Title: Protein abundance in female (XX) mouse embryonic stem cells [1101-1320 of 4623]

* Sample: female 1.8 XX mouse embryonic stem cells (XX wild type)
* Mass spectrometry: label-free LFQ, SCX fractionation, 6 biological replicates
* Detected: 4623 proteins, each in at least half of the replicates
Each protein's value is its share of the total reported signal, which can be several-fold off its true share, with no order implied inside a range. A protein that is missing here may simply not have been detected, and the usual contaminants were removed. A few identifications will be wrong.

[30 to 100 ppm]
gene	name
Aatf	Protein AATF
Acaca	Acetyl-CoA carboxylase 1
Acads	Short-chain specific acyl-CoA dehydrogenase, mitochondrial
Acot7	Cytosolic acyl coenzyme A thioester hydrolase
Actr1a	Alpha-centractin
Afdn	Afadin
Agps	Alkyldihydroxyacetonephosphate synthase, peroxisomal
Akap1	A-kinase anchor protein 1, mitochondrial
Akap8	A-kinase anchor protein 8
Ap1b1	AP-1 complex subunit beta-1
Ap2m1	AP-2 complex subunit mu
Ap3b1	AP-3 complex subunit beta-1
Arid1a	AT-rich interactive domain-containing protein 1A
Arpc3	Actin-related protein 2/3 complex subunit 3
Arpc4	Actin-related protein 2/3 complex subunit 4
Arpc5	Actin-related protein 2/3 complex subunit 5
Ash2l	Set1/Ash2 histone methyltransferase complex subunit ASH2
Atad3a	ATPase family AAA domain-containing protein 3A
Atp5f1d	ATP synthase F(1) complex subunit delta, mitochondrial
Atp6v1g1	V-type proton ATPase subunit G 1
Bag6	Large proline-rich protein BAG6
Bccip	BRCA2 and CDKN1A-interacting protein
Bub1b	Mitotic checkpoint serine/threonine-protein kinase BUB1 beta
Cbr3	Carbonyl reductase [NADPH] 3
Cdca3	Cell division cycle-associated protein 3
Cdh1	Cadherin-1
Cdk11b	Cyclin-dependent kinase 11B
Cdk2	Cyclin-dependent kinase 2
Chordc1	Cysteine and histidine-rich domain-containing protein 1
Cisd1	CDGSH iron-sulfur domain-containing protein 1
Cnpy2	Protein canopy homolog 2
Cobl	Protein cordon-bleu
Cops5	COP9 signalosome complex subunit 5
Cops6	COP9 signalosome complex subunit 6
Cpne3	Copine-3
Crkl	Crk-like protein
Crocc	Rootletin
Cstb	Cystatin-B
Cstf3	Cleavage stimulation factor subunit 3
Ctnnal1	Alpha-catulin
Cul1	Cullin-1
Cul5	Cullin-5
Cyc1	Cytochrome c1, heme protein, mitochondrial
Cyrib	CYFIP-related Rac1 interactor B
Dcaf13	DDB1- and CUL4-associated factor 13
Dcps	m7GpppX diphosphatase
Dctn2	Dynactin subunit 2
Ddx24	ATP-dependent RNA helicase DDX24
Denr	Density-regulated protein
Diaph1	Protein diaphanous homolog 1
Dlst	Dihydrolipoyllysine-residue succinyltransferase component of 2-oxoglutarate dehydrogenase complex, mitochondrial
Dnajc13	DnaJ heat shock protein family (Hsp40) member C13
Dnajc21	DnaJ homolog subfamily C member 21
Dnajc8	DnaJ homolog subfamily C member 8
Dynlrb1	Dynein light chain roadblock-type 1
Ecpas	Proteasome adapter and scaffold protein ECM29
Eed	Polycomb protein EED
Eif2b5	Translation initiation factor eIF2B subunit epsilon
Eif4ebp1	Eukaryotic translation initiation factor 4E-binding protein 1
Elob	Elongin-B
Emb	Embigin
Emd	Emerin
Eps8	Epidermal growth factor receptor kinase substrate 8
Ercc6l	DNA excision repair protein ERCC-6-like
Esf1	ESF1 homolog
Exosc10	Exosome complex component 10
Fabp5	Fatty acid-binding protein 5
Fblim1	Filamin-binding LIM protein 1
Fkbp2	Peptidyl-prolyl cis-trans isomerase FKBP2
Fkbp5	Peptidyl-prolyl cis-trans isomerase FKBP5
Galk1	Galactokinase
Gcsh	Glycine cleavage system H protein, mitochondrial
Gdi1	Rab GDP dissociation inhibitor alpha
Gnai2	Guanine nucleotide-binding protein G(i) subunit alpha-2
Gpc3	Glypican-3
Gps1	COP9 signalosome complex subunit 1
Grb2	Growth factor receptor-bound protein 2
Gsr	Glutathione reductase, mitochondrial
Gtf2f1	General transcription factor IIF subunit 1
Gtf2i	General transcription factor II-I
Hadh	Hydroxyacyl-coenzyme A dehydrogenase, mitochondrial
Heatr3	HEAT repeat-containing protein 3
Herc4	Probable E3 ubiquitin-protein ligase HERC4
Hibadh	3-hydroxyisobutyrate dehydrogenase, mitochondrial
Hmgb3	High mobility group protein B3
Hmmr	Hyaluronan mediated motility receptor
Hsd17b12	Very-long-chain 3-oxoacyl-CoA reductase
Idi1	Isopentenyl-diphosphate Delta-isomerase 1
Incenp	Inner centromere protein
Jpt1	Jupiter microtubule associated homolog 1
Kdm2b	Lysine-specific demethylase 2B
Kif22	Kinesin-like protein KIF22
Kif23	Kinesin-like protein KIF23
Klhdc4	Kelch domain-containing protein 4
Lactb2	Endoribonuclease LACTB2
Las1l	Ribosomal biogenesis protein LAS1L
Lrpap1	Alpha-2-macroglobulin receptor-associated protein
Lsm2	U6 snRNA-associated Sm-like protein LSm2
Lsm5	U6 snRNA-associated Sm-like protein LSm5
Ltv1	Protein LTV1 homolog
Luc7l	Putative RNA-binding protein Luc7-like 1
Lypla1	Acyl-protein thioesterase 1
M6pr	Cation-dependent mannose-6-phosphate receptor
Mak16	Protein MAK16 homolog
Manf	Mesencephalic astrocyte-derived neurotrophic factor
Map2k1	Dual specificity mitogen-activated protein kinase kinase 1
Marcks	Myristoylated alanine-rich C-kinase substrate
Mbd3	Methyl-CpG-binding domain protein 3
Mdc1	Mediator of DNA damage checkpoint protein 1
Me2	NAD-dependent malic enzyme, mitochondrial
Metap1	Methionine aminopeptidase 1
Morf4l2	Mortality factor 4-like protein 2
Mphosph10	U3 small nucleolar ribonucleoprotein protein MPP10
Mpp1	55 kDa erythrocyte membrane protein
Msto1	Protein misato homolog 1
Mtch2	Mitochondrial carrier homolog 2
Mtdh	Protein LYRIC
Mtpn	Myotrophin
Myg1	MYG1 exonuclease
Naa25	N-alpha-acetyltransferase 25, NatB auxiliary subunit
Nans	N-acetylneuraminate-9-phosphate synthase
Ncaph	Condensin complex subunit 2
Ncbp1	Nuclear cap-binding protein subunit 1
Ndufa4	Cytochrome c oxidase subunit NDUFA4
Nfatc2ip	NFATC2-interacting protein
Nmd3	60S ribosomal export protein NMD3
Nudcd2	NudC domain-containing protein 2
Nup107	Nuclear pore complex protein Nup107
Nup85	Nuclear pore complex protein Nup85
Nup88	Nuclear pore complex protein Nup88
Otub1	Ubiquitin thioesterase OTUB1
Oxsr1	Serine/threonine-protein kinase OSR1
Pacsin2	Protein kinase C and casein kinase substrate in neurons protein 2
Pak1ip1	p21-activated protein kinase-interacting protein 1
Pcm1	Pericentriolar material 1 protein
Pcmt1	Protein-L-isoaspartate(D-aspartate) O-methyltransferase
Pml	Protein PML
Pmm1	Phosphomannomutase 1
Pnn	Pinin
Pno1	RNA-binding protein PNO1
Pold1	DNA polymerase delta catalytic subunit
Polr1c	DNA-directed RNA polymerases I and III subunit RPAC1
Pou5f1	POU domain, class 5, transcription factor 1
Ppil1	Peptidyl-prolyl cis-trans isomerase-like 1
Ppp1cb	Serine/threonine-protein phosphatase PP1-beta catalytic subunit
Ppp1r12a	Protein phosphatase 1 regulatory subunit 12A
Ppp1r14b	Protein phosphatase 1 regulatory subunit 14B
Ppp1r7	Protein phosphatase 1 regulatory subunit 7
Ppp2ca	Serine/threonine-protein phosphatase 2A catalytic subunit alpha isoform
Ppp2r5d	Serine/threonine-protein phosphatase 2A 56 kDa regulatory subunit
Ppp4r3a	Serine/threonine-protein phosphatase 4 regulatory subunit 3A
Prdx5	Peroxiredoxin-5, mitochondrial
Psmg1	Proteasome assembly chaperone 1
Qki	KH domain-containing RNA-binding protein QKI
Rab18	Ras-related protein Rab-18
Rab2a	Ras-related protein Rab-2A
Rbm17	Splicing factor 45
Rbm19	Probable RNA-binding protein 19
Rbm27	RNA-binding protein 27
Rbm28	RNA-binding protein 28
Rbpms	RNA-binding protein with multiple splicing
Rcc1	Regulator of chromosome condensation
Rcn1	Reticulocalbin-1
Rcor2	REST corepressor 2
Rdx	Radixin
Rfc2	Replication factor C subunit 2
Rfc4	Replication factor C subunit 4
Rpa2	Replication protein A 32 kDa subunit
Rpap3	RNA polymerase II-associated protein 3
Rrp7a	Ribosomal RNA-processing protein 7 homolog A
Rrp9	U3 small nucleolar RNA-interacting protein 2
Sart1	U4/U6.U5 tri-snRNP-associated protein 1
Sbds	Ribosome maturation protein SBDS
Sdhb	Succinate dehydrogenase [ubiquinone] iron-sulfur subunit, mitochondrial
Shroom2	Protein Shroom2
Smarcd1	SWI/SNF-related matrix-associated actin-dependent regulator of chromatin subfamily D member 1
Snrpc	U1 small nuclear ribonucleoprotein C
Snx3	Sorting nexin-3
Srsf11	Serine and arginine-rich splicing factor 11
Srsf5	Serine/arginine-rich splicing factor 5
Stk24	Serine/threonine-protein kinase 24
Sumo1	Small ubiquitin-related modifier 1
Tbc1d13	TBC1 domain family member 13
Tbc1d15	TBC1 domain family member 15
Tbcb	Tubulin-folding cofactor B
Tbl3	Transducin beta-like protein 3
Thoc1	THO complex subunit 1
Thoc2	THO complex subunit 2
Thoc3	THO complex subunit 3
Tomm22	Mitochondrial import receptor subunit TOM22 homolog
Tpd52l2	Tumor protein D54
Trim71	E3 ubiquitin-protein ligase TRIM71
Twf1	Twinfilin-1
Twf2	Twinfilin-2
Txndc5	Thioredoxin domain-containing protein 5
Tyms	Thymidylate synthase
Ube2d2/Ube2d3	Ubiquitin-conjugating enzyme E2 D2
Ube4b	Ubiquitin conjugation factor E4 B
Ubr5	E3 ubiquitin-protein ligase UBR5
Ugdh	UDP-glucose 6-dehydrogenase
Uhrf1	E3 ubiquitin-protein ligase UHRF1
Urb1	Nucleolar pre-ribosomal-associated protein 1
Utp4	U3 small nucleolar RNA-associated protein 4 homolog
Utp6	U3 small nucleolar RNA-associated protein 6 homolog
Vma12	Vacuolar ATPase assembly protein VMA12
Vps26a	Vacuolar protein sorting-associated protein 26A
Vrk1	Serine/threonine-protein kinase VRK1
Vta1	Vacuolar protein sorting-associated protein VTA1 homolog
Wbp11	WW domain-binding protein 11
Wdhd1	WD repeat and HMG-box DNA-binding protein 1
Wdr18	WD repeat-containing protein 18
Wdr75	WD repeat-containing protein 75
Xpot	Exportin-T
Xrcc6	X-ray repair cross-complementing protein 6
Ythdf2	YTH domain-containing family protein 2
Zc3h11a	Zinc finger CCCH domain-containing protein 11A
Zc3h15	Zinc finger CCCH domain-containing protein 15
Znf622	Cytoplasmic 60S subunit biogenesis factor ZNF622
Znf638	Zinc finger protein 638
Zpr1	Zinc finger protein ZPR1